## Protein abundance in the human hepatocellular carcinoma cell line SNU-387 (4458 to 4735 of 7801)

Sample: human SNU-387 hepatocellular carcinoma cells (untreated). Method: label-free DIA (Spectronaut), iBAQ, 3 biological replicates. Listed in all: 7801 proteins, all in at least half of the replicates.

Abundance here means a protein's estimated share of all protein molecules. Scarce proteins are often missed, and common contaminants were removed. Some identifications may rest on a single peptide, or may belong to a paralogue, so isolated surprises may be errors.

| Gene | Protein id | Name | Amount (ppm) | Found in |
| --- | --- | --- | --- | --- |
| RAC3 | P60763 | Ras-related C3 botulinum toxin substrate 3 | 4.9 | 3/3 |
| TOE1 | Q96GM8 | Target of EGR1 protein 1 | 4.9 | 3/3 |
| ACTMAP | Q5BKX5 | Actin maturation protease | 4.8 | 3/3 |
| SFSWAP | Q12872 | Splicing factor, suppressor of white-apricot homolog | 4.8 | 3/3 |
| HIKESHI | Q53FT3 | Protein Hikeshi | 4.8 | 3/3 |
| NOL11 | Q9H8H0 | Nucleolar protein 11 | 4.8 | 3/3 |
| GPATCH11 | Q8N954 | G patch domain-containing protein 11 | 4.8 | 3/3 |
| CRLF3 | Q8IUI8 | Cytokine receptor-like factor 3 | 4.8 | 3/3 |
| SULF2 | Q8IWU5 | Extracellular sulfatase Sulf-2 | 4.8 | 3/3 |
| PTTG1IP | P53801 | Pituitary tumor-transforming gene 1 protein-interacting protein | 4.8 | 2/3 |
| PATL1 | Q86TB9 | Protein PAT1 homolog 1 | 4.8 | 3/3 |
| COL5A2 | P05997 | Collagen alpha-2(V) chain | 4.8 | 3/3 |
| ORC1 | Q13415 | Origin recognition complex subunit 1 | 4.8 | 3/3 |
| PLEKHF2 | Q9H8W4 | Pleckstrin homology domain-containing family F member 2 | 4.8 | 3/3 |
| VTI1A | Q96AJ9 | Vesicle transport through interaction with t-SNAREs homolog 1A | 4.8 | 3/3 |
| CD274 | Q9NZQ7 | Programmed cell death 1 ligand 1 | 4.8 | 3/3 |
| MARCHF5 | Q9NX47 | E3 ubiquitin-protein ligase MARCHF5 | 4.8 | 3/3 |
| MMTAG2 | Q9BU76 | Multiple myeloma tumor-associated protein 2 | 4.8 | 3/3 |
| STIL | Q15468 | SCL-interrupting locus protein | 4.8 | 3/3 |
| PKP4 | Q99569 | Plakophilin-4 | 4.8 | 3/3 |
| RANBP10 | Q6VN20 | Ran-binding protein 10 | 4.8 | 3/3 |
| CTDP1 | Q9Y5B0 | RNA polymerase II subunit A C-terminal domain phosphatase | 4.8 | 3/3 |
| COX19 | Q49B96 | Cytochrome c oxidase assembly protein COX19 | 4.8 | 3/3 |
| TXNDC15 | Q96J42 | Thioredoxin domain-containing protein 15 | 4.8 | 3/3 |
| NEDD4 | P46934 | E3 ubiquitin-protein ligase NEDD4 | 4.8 | 3/3 |
| PRKCI | P41743 | Protein kinase C iota type | 4.8 | 3/3 |
| HDAC7 | Q8WUI4 | Histone deacetylase 7 | 4.8 | 3/3 |
| ALKBH7 | Q9BT30 | Alpha-ketoglutarate-dependent dioxygenase alkB homolog 7, mitochondrial | 4.8 | 3/3 |
| GYPC | P04921 | Glycophorin-C | 4.8 | 3/3 |
| GALNT7 | Q86SF2 | N-acetylgalactosaminyltransferase 7 | 4.8 | 3/3 |
| PDCD2L | Q9BRP1 | Programmed cell death protein 2-like | 4.8 | 3/3 |
| FAM120B | Q96EK7 | Constitutive coactivator of peroxisome proliferator-activated receptor gamma | 4.7 | 3/3 |
| NKTR | P30414 | NK-tumor recognition protein | 4.7 | 3/3 |
| OSCP1 | Q8WVF1 | Protein OSCP1 | 4.7 | 3/3 |
| XPC | Q01831 | DNA repair protein complementing XP-C cells | 4.7 | 3/3 |
| PRCC | Q92733 | Proline-rich protein PRCC | 4.7 | 3/3 |
| TBL1X | O60907 | F-box-like/WD repeat-containing protein TBL1X | 4.7 | 3/3 |
| AURKA | O14965 | Aurora kinase A | 4.7 | 3/3 |
| CYBC1 | Q9BQA9 | Cytochrome b-245 chaperone 1 | 4.7 | 3/3 |
| CRADD | P78560 | Death domain-containing protein CRADD | 4.7 | 3/3 |
| UTP25 | Q68CQ4 | U3 small nucleolar RNA-associated protein 25 homolog | 4.7 | 3/3 |
| COIL | P38432 | Coilin | 4.7 | 3/3 |
| NAP1L5 | Q96NT1 | Nucleosome assembly protein 1-like 5 | 4.7 | 3/3 |
| MAP4K5 | Q9Y4K4 | Mitogen-activated protein kinase kinase kinase kinase 5 | 4.7 | 3/3 |
| BLOC1S4 | Q9NUP1 | Biogenesis of lysosome-related organelles complex 1 subunit 4 | 4.7 | 3/3 |
| WDR4 | P57081 | tRNA (guanine-N(7)-)-methyltransferase non-catalytic subunit WDR4 | 4.7 | 3/3 |
| SMTN | P53814 | Smoothelin | 4.7 | 3/3 |
| CDC42SE2 | Q9NRR3 | CDC42 small effector protein 2 | 4.7 | 3/3 |
| KBTBD12 | Q3ZCT8 | Kelch repeat and BTB domain-containing protein 12 | 4.7 | 3/3 |
| RBM5 | P52756 | RNA-binding protein 5 | 4.7 | 3/3 |
| ARHGEF40 | Q8TER5 | Rho guanine nucleotide exchange factor 40 | 4.7 | 3/3 |
| TYW5 | A2RUC4 | tRNA wybutosine-synthesizing protein 5 | 4.7 | 3/3 |
| FRMD8 | Q9BZ67 | FERM domain-containing protein 8 | 4.7 | 3/3 |
| ADO | Q96SZ5 | 2-aminoethanethiol dioxygenase | 4.7 | 3/3 |
| TCP11L1 | Q9NUJ3 | T-complex protein 11-like protein 1 | 4.7 | 3/3 |
| STAG2 | Q8N3U4 | Cohesin subunit SA-2 | 4.7 | 3/3 |
| LONP2 | Q86WA8 | Lon protease homolog 2, peroxisomal | 4.7 | 3/3 |
| CROT | Q9UKG9 | Peroxisomal carnitine O-octanoyltransferase | 4.7 | 3/3 |
| RBSN | Q9H1K0 | Rabenosyn-5 | 4.7 | 3/3 |
| WDR11 | Q9BZH6 | WD repeat-containing protein 11 | 4.7 | 3/3 |
| TDP2 | O95551 | Tyrosyl-DNA phosphodiesterase 2 | 4.7 | 3/3 |
| SHB | Q15464 | SH2 domain-containing adapter protein B | 4.6 | 3/3 |
| CORO2A | Q92828 | Coronin-2A | 4.6 | 3/3 |
| IFIT5 | Q13325 | Interferon-induced protein with tetratricopeptide repeats 5 | 4.6 | 3/3 |
| DDX10 | Q13206 | Probable ATP-dependent RNA helicase DDX10 | 4.6 | 3/3 |
| CCDC90B | Q9GZT6 | Coiled-coil domain-containing protein 90B, mitochondrial | 4.6 | 3/3 |
| MIS12 | Q9H081 | Protein MIS12 homolog | 4.6 | 3/3 |
| GTF3C4 | Q9UKN8 | General transcription factor 3C polypeptide 4 | 4.6 | 3/3 |
| EVA1B | Q9NVM1 | Protein eva-1 homolog B | 4.6 | 3/3 |
| NLRX1 | Q86UT6 | NLR family member X1 | 4.6 | 3/3 |
| TBPL1 | P62380 | TATA box-binding protein-like 1 | 4.6 | 3/3 |
| WDR3 | Q9UNX4 | WD repeat-containing protein 3 | 4.6 | 3/3 |
| PRIM1 | P49642 | DNA primase small subunit | 4.6 | 3/3 |
| PTPN9 | P43378 | Tyrosine-protein phosphatase non-receptor type 9 | 4.6 | 3/3 |
| CD99L2 | Q8TCZ2 | CD99 antigen-like protein 2 | 4.6 | 3/3 |
| PCM1 | Q15154 | Pericentriolar material 1 protein | 4.6 | 3/3 |
| NKAP | Q8N5F7 | NF-kappa-B-activating protein | 4.6 | 3/3 |
| GOLGA4 | Q13439 | Golgin subfamily A member 4 | 4.6 | 3/3 |
| WDR45B | Q5MNZ6 | WD repeat domain phosphoinositide-interacting protein 3 | 4.6 | 3/3 |
| CTR9 | Q6PD62 | RNA polymerase-associated protein CTR9 homolog | 4.6 | 3/3 |
| RBMX2 | Q9Y388 | RNA-binding motif protein, X-linked 2 | 4.6 | 3/3 |
| MACO1 | Q8N5G2 | Macoilin | 4.6 | 3/3 |
| B4GALT7 | Q9UBV7 | Beta-1,4-galactosyltransferase 7 | 4.6 | 3/3 |
| SEC16B | Q96JE7 | Protein transport protein Sec16B | 4.6 | 3/3 |
| NCOR2 | Q9Y618 | Nuclear receptor corepressor 2 | 4.6 | 3/3 |
| SKA3 | Q8IX90 | Spindle and kinetochore-associated protein 3 | 4.6 | 3/3 |
| TEAD1 | P28347 | Transcriptional enhancer factor TEF-1 | 4.6 | 3/3 |
| TSEN15 | Q8WW01 | tRNA-splicing endonuclease subunit Sen15 | 4.6 | 3/3 |
| ZNF148 | Q9UQR1 | Zinc finger protein 148 | 4.5 | 3/3 |
| HSF1 | Q00613 | Heat shock factor protein 1 | 4.5 | 3/3 |
| HYCC1 | Q9BYI3 | Hyccin | 4.5 | 3/3 |
| KPNA5 | O15131 | Importin subunit alpha-6 | 4.5 | 3/3 |
| WDR91 | A4D1P6 | WD repeat-containing protein 91 | 4.5 | 3/3 |
| HSD17B8 | Q92506 | (3R)-3-hydroxyacyl-CoA dehydrogenase | 4.5 | 3/3 |
| RCOR1 | Q9UKL0 | REST corepressor 1 | 4.5 | 3/3 |
| AGPAT5 | Q9NUQ2 | 1-acyl-sn-glycerol-3-phosphate acyltransferase epsilon | 4.5 | 3/3 |
| ABCB8 | Q9NUT2 | Mitochondrial potassium channel ATP-binding subunit | 4.5 | 3/3 |
| CHAF1B | Q13112 | Chromatin assembly factor 1 subunit B | 4.5 | 3/3 |
| CXADR | P78310 | Coxsackievirus and adenovirus receptor | 4.5 | 3/3 |
| MOCS3 | O95396 | Adenylyltransferase and sulfurtransferase MOCS3 | 4.5 | 3/3 |
| C1orf50 | Q9BV19 | Uncharacterized protein C1orf50 | 4.5 | 3/3 |
| ERCC2 | P18074 | General transcription and DNA repair factor IIH helicase subunit XPD | 4.5 | 3/3 |
| WDR46 | O15213 | WD repeat-containing protein 46 | 4.5 | 3/3 |
| ORC2 | Q13416 | Origin recognition complex subunit 2 | 4.5 | 3/3 |
| DVL3 | Q92997 | Segment polarity protein dishevelled homolog DVL-3 | 4.5 | 3/3 |
| YTHDC1 | Q96MU7 | YTH domain-containing protein 1 | 4.5 | 3/3 |
| DVL2 | O14641 | Segment polarity protein dishevelled homolog DVL-2 | 4.5 | 3/3 |
| HFE | Q30201 | Hereditary hemochromatosis protein | 4.5 | 3/3 |
| TTC38 | Q5R3I4 | Tetratricopeptide repeat protein 38 | 4.5 | 3/3 |
| GDAP2 | Q9NXN4 | Ganglioside-induced differentiation-associated protein 2 | 4.5 | 3/3 |
| GDE1 | Q9NZC3 | Glycerophosphodiester phosphodiesterase 1 | 4.5 | 3/3 |
| NME6 | O75414 | Nucleoside diphosphate kinase 6 | 4.5 | 3/3 |
| FASTKD2 | Q9NYY8 | FAST kinase domain-containing protein 2, mitochondrial | 4.5 | 3/3 |
| CBLL1 | Q75N03 | E3 ubiquitin-protein ligase Hakai | 4.5 | 3/3 |
| PRKAB1 | Q9Y478 | 5'-AMP-activated protein kinase subunit beta-1 | 4.5 | 3/3 |
| DHX38 | Q92620 | Pre-mRNA-splicing factor ATP-dependent RNA helicase PRP16 | 4.5 | 3/3 |
| NVL | O15381 | Nuclear valosin-containing protein-like | 4.5 | 3/3 |
| METTL5 | Q9NRN9 | rRNA N(6)-adenosine-methyltransferase METTL5 | 4.5 | 3/3 |
| TERF2 | Q15554 | Telomeric repeat-binding factor 2 | 4.4 | 3/3 |
| SYNJ1 | O43426 | Synaptojanin-1 | 4.4 | 3/3 |
| AKT3 | Q9Y243 | RAC-gamma serine/threonine-protein kinase | 4.4 | 3/3 |
| APTX | Q7Z2E3 | Aprataxin | 4.4 | 3/3 |
| KIF13A | Q9H1H9 | Kinesin-like protein KIF13A | 4.4 | 3/3 |
| STARD7 | Q9NQZ5 | StAR-related lipid transfer protein 7, mitochondrial | 4.4 | 3/3 |
| GAMT | Q14353 | Guanidinoacetate N-methyltransferase | 4.4 | 3/3 |
| RFC1 | P35251 | Replication factor C subunit 1 | 4.4 | 3/3 |
| ASCC1 | Q8N9N2 | Activating signal cointegrator 1 complex subunit 1 | 4.4 | 3/3 |
| GOLGA1 | Q92805 | Golgin subfamily A member 1 | 4.4 | 3/3 |
| ST3GAL4 | Q11206 | CMP-N-acetylneuraminate-beta-galactosamide-alpha-2,3-sialyltransferase 4 | 4.4 | 3/3 |
| ACTR6 | Q9GZN1 | Actin-related protein 6 | 4.4 | 2/3 |
| TMEM70 | Q9BUB7 | Transmembrane protein 70, mitochondrial | 4.4 | 3/3 |
| SSBP2 | P81877 | Single-stranded DNA-binding protein 2 | 4.4 | 3/3 |
| SLC25A15 | Q9Y619 | Mitochondrial ornithine transporter 1 | 4.4 | 3/3 |
| L2HGDH | Q9H9P8 | L-2-hydroxyglutarate dehydrogenase, mitochondrial | 4.4 | 3/3 |
| RIPOR1 | Q6ZS17 | Rho family-interacting cell polarization regulator 1 | 4.4 | 3/3 |
| KIAA1671 | Q9BY89 | Uncharacterized protein KIAA1671 | 4.4 | 3/3 |
| CTH | P32929 | Cystathionine gamma-lyase | 4.4 | 3/3 |
| HEATR1 | Q9H583 | HEAT repeat-containing protein 1 | 4.4 | 3/3 |
| TBC1D2 | Q9BYX2 | TBC1 domain family member 2A | 4.4 | 3/3 |
| CTU2 | Q2VPK5 | Cytoplasmic tRNA 2-thiolation protein 2 | 4.4 | 3/3 |
| HMCES | Q96FZ2 | Abasic site processing protein HMCES | 4.4 | 3/3 |
| SAMD9 | Q5K651 | Sterile alpha motif domain-containing protein 9 | 4.4 | 3/3 |
| MEF2B | Q02080 | Myocyte-specific enhancer factor 2B | 4.4 | 2/3 |
| ERBB2 | P04626 | Receptor tyrosine-protein kinase erbB-2 | 4.4 | 3/3 |
| MOSPD1 | Q9UJG1 | Motile sperm domain-containing protein 1 | 4.4 | 3/3 |
| IMPACT | Q9P2X3 | Protein IMPACT | 4.4 | 3/3 |
| STX18 | Q9P2W9 | Syntaxin-18 | 4.4 | 3/3 |
| EML1 | O00423 | Echinoderm microtubule-associated protein-like 1 | 4.4 | 3/3 |
| KCTD21 | Q4G0X4 | BTB/POZ domain-containing protein KCTD21 | 4.4 | 3/3 |
| GCFC2 | P16383 | Intron Large complex component GCFC2 | 4.4 | 3/3 |
| METTL13 | Q8N6R0 | eEF1A lysine and N-terminal methyltransferase | 4.3 | 3/3 |
| MT-ND3 | P03897 | NADH-ubiquinone oxidoreductase chain 3 | 4.3 | 3/3 |
| TSR2 | Q969E8 | Pre-rRNA-processing protein TSR2 homolog | 4.3 | 3/3 |
| AKAP1 | Q92667 | A-kinase anchor protein 1, mitochondrial | 4.3 | 3/3 |
| UBP1 | Q9NZI7 | Upstream-binding protein 1 | 4.3 | 3/3 |
| HPS6 | Q86YV9 | BLOC-2 complex member HPS6 | 4.3 | 3/3 |
| TRAPPC12 | Q8WVT3 | Trafficking protein particle complex subunit 12 | 4.3 | 3/3 |
| ORC6 | Q9Y5N6 | Origin recognition complex subunit 6 | 4.3 | 3/3 |
| PHF23 | Q9BUL5 | PHD finger protein 23 | 4.3 | 3/3 |
| TP53BP2 | Q13625 | Apoptosis-stimulating of p53 protein 2 | 4.3 | 3/3 |
| KIF3A | Q9Y496 | Kinesin-like protein KIF3A | 4.3 | 3/3 |
| CEBPZ | Q03701 | CCAAT/enhancer-binding protein zeta | 4.3 | 3/3 |
| PRSS23 | O95084 | Serine protease 23 | 4.3 | 3/3 |
| SMG8 | Q8ND04 | Nonsense-mediated mRNA decay factor SMG8 | 4.3 | 3/3 |
| FTSJ1 | Q9UET6 | tRNA (cytidine(32)/guanosine(34)-2'-O)-methyltransferase | 4.3 | 3/3 |
| ASDURF | L0R819 | ASNSD1 upstream open reading frame protein | 4.3 | 3/3 |
| EPB41L1 | Q9H4G0 | Band 4.1-like protein 1 | 4.3 | 3/3 |
| ZC3H4 | Q9UPT8 | Zinc finger CCCH domain-containing protein 4 | 4.3 | 3/3 |
| NAA35 | Q5VZE5 | N-alpha-acetyltransferase 35, NatC auxiliary subunit | 4.3 | 3/3 |
| TRAPPC6B | Q86SZ2 | Trafficking protein particle complex subunit 6B | 4.3 | 3/3 |
| FCF1 | Q9Y324 | rRNA-processing protein FCF1 homolog | 4.3 | 3/3 |
| CAPS | Q13938 | Calcyphosin | 4.3 | 3/3 |
| TFCP2 | Q12800 | Alpha-globin transcription factor CP2 | 4.3 | 3/3 |
| PPP1R10 | Q96QC0 | Serine/threonine-protein phosphatase 1 regulatory subunit 10 | 4.3 | 3/3 |
| AGPAT4 | Q9NRZ5 | 1-acyl-sn-glycerol-3-phosphate acyltransferase delta | 4.3 | 3/3 |
| AKAP10 | O43572 | A-kinase anchor protein 10, mitochondrial | 4.3 | 3/3 |
| ANKRD13D | Q6ZTN6 | Ankyrin repeat domain-containing protein 13D | 4.3 | 3/3 |
| TSC22D2 | O75157 | TSC22 domain family protein 2 | 4.3 | 3/3 |
| CYTH1 | Q15438 | Cytohesin-1 | 4.3 | 3/3 |
| ALKBH4 | Q9NXW9 | Alpha-ketoglutarate-dependent dioxygenase alkB homolog 4 | 4.3 | 3/3 |
| CHPF | Q8IZ52 | Chondroitin sulfate synthase 2 | 4.3 | 3/3 |
| MSRB2 | Q9Y3D2 | Methionine-R-sulfoxide reductase B2, mitochondrial | 4.3 | 3/3 |
| PPP4R3A | Q6IN85 | Serine/threonine-protein phosphatase 4 regulatory subunit 3A | 4.3 | 3/3 |
| FNTB | P49356 | Protein farnesyltransferase subunit beta | 4.3 | 3/3 |
| CPD | O75976 | Carboxypeptidase D | 4.3 | 3/3 |
| RBM33 | Q96EV2 | RNA-binding protein 33 | 4.3 | 3/3 |
| GTF2E1 | P29083 | General transcription factor IIE subunit 1 | 4.3 | 3/3 |
| BTN3A3 | O00478 | Butyrophilin subfamily 3 member A3 | 4.3 | 3/3 |
| NCAPD3 | P42695 | Condensin-2 complex subunit D3 | 4.3 | 3/3 |
| POLR3C | Q9BUI4 | DNA-directed RNA polymerase III subunit RPC3 | 4.2 | 3/3 |
| IGFBP3 | P17936 | Insulin-like growth factor-binding protein 3 | 4.2 | 3/3 |
| THAP11 | Q96EK4 | THAP domain-containing protein 11 | 4.2 | 3/3 |
| FAM210A | Q96ND0 | Protein FAM210A | 4.2 | 3/3 |
| MPHOSPH10 | O00566 | U3 small nucleolar ribonucleoprotein protein MPP10 | 4.2 | 3/3 |
| IL6ST | P40189 | Interleukin-6 receptor subunit beta | 4.2 | 3/3 |
| TGOLN2 | O43493 | Trans-Golgi network integral membrane protein 2 | 4.2 | 3/3 |
| SLC17A5 | Q9NRA2 | Sialin | 4.2 | 3/3 |
| PCBP3 | P57721 | Poly(rC)-binding protein 3 | 4.2 | 3/3 |
| GSTT1 | P30711 | Glutathione S-transferase theta-1 | 4.2 | 3/3 |
| GTF3C1 | Q12789 | General transcription factor 3C polypeptide 1 | 4.2 | 3/3 |
| ZWINT | O95229 | Outer kinetochore KNL1 complex subunit ZWINT | 4.2 | 3/3 |
| SUFU | Q9UMX1 | Suppressor of fused homolog | 4.2 | 3/3 |
| POU2F1 | P14859 | POU domain, class 2, transcription factor 1 | 4.2 | 3/3 |
| SOAT1 | P35610 | Sterol O-acyltransferase 1 | 4.2 | 3/3 |
| MICAL3 | Q7RTP6 | [F-actin]-monooxygenase MICAL3 | 4.2 | 3/3 |
| GTPBP6 | O43824 | Putative GTP-binding protein 6 | 4.2 | 3/3 |
| PTPRM | P28827 | Receptor-type tyrosine-protein phosphatase mu | 4.2 | 3/3 |
| PANK2 | Q9BZ23 | Pantothenate kinase 2, mitochondrial | 4.2 | 3/3 |
| TRMT5 | Q32P41 | tRNA (guanine(37)-N(1))-methyltransferase | 4.2 | 3/3 |
| GEMIN7 | Q9H840 | Gem-associated protein 7 | 4.2 | 3/3 |
| ERCC1 | P07992 | DNA excision repair protein ERCC-1 | 4.2 | 3/3 |
| HIRIP3 | Q9BW71 | HIRA-interacting protein 3 | 4.2 | 3/3 |
| TRIM41 | Q8WV44 | E3 ubiquitin-protein ligase TRIM41 | 4.2 | 3/3 |
| TAMM41 | Q96BW9 | Phosphatidate cytidylyltransferase, mitochondrial | 4.2 | 3/3 |
| HSD17B7 | P56937 | 3-keto-steroid reductase/17-beta-hydroxysteroid dehydrogenase 7 | 4.2 | 3/3 |
| UTP3 | Q9NQZ2 | Something about silencing protein 10 | 4.2 | 3/3 |
| BCR | P11274 | Breakpoint cluster region protein | 4.2 | 3/3 |
| RBKS | Q9H477 | Ribokinase | 4.2 | 3/3 |
| RNF11 | Q9Y3C5 | RING finger protein 11 | 4.2 | 3/3 |
| C2CD5 | Q86YS7 | C2 domain-containing protein 5 | 4.2 | 3/3 |
| HLA-H | P01893 | Putative HLA class I histocompatibility antigen, alpha chain H | 4.2 | 3/3 |
| PTS | Q03393 | 6-pyruvoyl tetrahydrobiopterin synthase | 4.2 | 3/3 |
| CUSTOS | Q96C57 | Protein CUSTOS | 4.2 | 3/3 |
| APOL3 | O95236 | Apolipoprotein L3 | 4.2 | 3/3 |
| TNXB | P22105 | Tenascin-X | 4.1 | 3/3 |
| INTS10 | Q9NVR2 | Integrator complex subunit 10 | 4.1 | 3/3 |
| MOCOS | Q96EN8 | Molybdenum cofactor sulfurase | 4.1 | 3/3 |
| STX1A | Q16623 | Syntaxin-1A | 4.1 | 3/3 |
| DAGLB | Q8NCG7 | Diacylglycerol lipase-beta | 4.1 | 3/3 |
| MSI2 | Q96DH6 | RNA-binding protein Musashi homolog 2 | 4.1 | 3/3 |
| GTF2E2 | P29084 | Transcription initiation factor IIE subunit beta | 4.1 | 3/3 |
| DTNBP1 | Q96EV8 | Dysbindin | 4.1 | 3/3 |
| PRUNE1 | Q86TP1 | Exopolyphosphatase PRUNE1 | 4.1 | 3/3 |
| MRPL35 | Q9NZE8 | Large ribosomal subunit protein bL35m | 4.1 | 3/3 |
| SPAG5 | Q96R06 | Sperm-associated antigen 5 | 4.1 | 3/3 |
| TSPAN31 | Q12999 | Tetraspanin-31 | 4.1 | 3/3 |
| POLR3F | Q9H1D9 | DNA-directed RNA polymerase III subunit RPC6 | 4.1 | 3/3 |
| CCM2 | Q9BSQ5 | Cerebral cavernous malformations 2 protein | 4.1 | 3/3 |
| MITF | O75030 | Microphthalmia-associated transcription factor | 4.1 | 3/3 |
| CIP2A | Q8TCG1 | Protein CIP2A | 4.1 | 3/3 |
| OS9 | Q13438 | Protein OS-9 | 4.1 | 3/3 |
| LIMD1 | Q9UGP4 | LIM domain-containing protein 1 | 4.1 | 3/3 |
| WDHD1 | O75717 | WD repeat and HMG-box DNA-binding protein 1 | 4.1 | 3/3 |
| ZFAND2B | Q8WV99 | AN1-type zinc finger protein 2B | 4.1 | 3/3 |
| VMP1 | Q96GC9 | Vacuole membrane protein 1 | 4.1 | 3/3 |
| PRMT3 | O60678 | Protein arginine N-methyltransferase 3 | 4.1 | 3/3 |
| ARID4A | P29374 | AT-rich interactive domain-containing protein 4A | 4.1 | 3/3 |
| EXOC6 | Q8TAG9 | Exocyst complex component 6 | 4.1 | 3/3 |
| INTS11 | Q5TA45 | Integrator complex subunit 11 | 4.1 | 3/3 |
| RAB2B | Q8WUD1 | Ras-related protein Rab-2B | 4.1 | 3/3 |
| GNPAT | O15228 | Dihydroxyacetone phosphate acyltransferase | 4.1 | 3/3 |
| CMTM4 | Q8IZR5 | CKLF-like MARVEL transmembrane domain-containing protein 4 | 4.1 | 3/3 |
| MID1 | O15344 | E3 ubiquitin-protein ligase Midline-1 | 4.1 | 3/3 |
| COQ7 | Q99807 | NADPH-dependent 3-demethoxyubiquinone 3-hydroxylase, mitochondrial | 4.1 | 3/3 |
| HUS1 | O60921 | Checkpoint protein HUS1 | 4.1 | 3/3 |
| MORC2 | Q9Y6X9 | ATPase MORC2 | 4.1 | 3/3 |
| CTNNA2 | P26232 | Catenin alpha-2 | 4.1 | 3/3 |
| TMEM35B | Q8NCS4 | Transmembrane protein 35B | 4 | 3/3 |
| DCP2 | Q8IU60 | m7GpppN-mRNA hydrolase | 4 | 3/3 |
| PLEKHF1 | Q96S99 | Pleckstrin homology domain-containing family F member 1 | 4 | 3/3 |
| GTF3C2 | Q8WUA4 | General transcription factor 3C polypeptide 2 | 4 | 3/3 |
| AKAP8L | Q9ULX6 | A-kinase anchor protein 8-like | 4 | 3/3 |
| BMS1 | Q14692 | Ribosome biogenesis protein BMS1 homolog | 4 | 3/3 |
| MORC3 | Q14149 | MORC family CW-type zinc finger protein 3 | 4 | 3/3 |
| AMPH | P49418 | Amphiphysin | 4 | 3/3 |
| AMOTL2 | Q9Y2J4 | Angiomotin-like protein 2 | 4 | 3/3 |
| LIX1L | Q8IVB5 | LIX1-like protein | 4 | 3/3 |
| FAM120C | Q9NX05 | Constitutive coactivator of PPAR-gamma-like protein 2 | 4 | 3/3 |
| ZFAND1 | Q8TCF1 | AN1-type zinc finger protein 1 | 4 | 3/3 |
| PPP6R1 | Q9UPN7 | Serine/threonine-protein phosphatase 6 regulatory subunit 1 | 4 | 3/3 |
| MTRR | Q9UBK8 | Methionine synthase reductase | 4 | 3/3 |
| SP3 | Q02447 | Transcription factor Sp3 | 4 | 3/3 |
| TMOD2 | Q9NZR1 | Tropomodulin-2 | 4 | 3/3 |
| MAP3K7 | O43318 | Mitogen-activated protein kinase kinase kinase 7 | 4 | 3/3 |
| C5orf22 | Q49AR2 | UPF0489 protein C5orf22 | 4 | 3/3 |
| SRPK1 | Q96SB4 | SRSF protein kinase 1 | 4 | 3/3 |
| VPS37A | Q8NEZ2 | Vacuolar protein sorting-associated protein 37A | 4 | 3/3 |
| CDK8 | P49336 | Cyclin-dependent kinase 8 | 4 | 3/3 |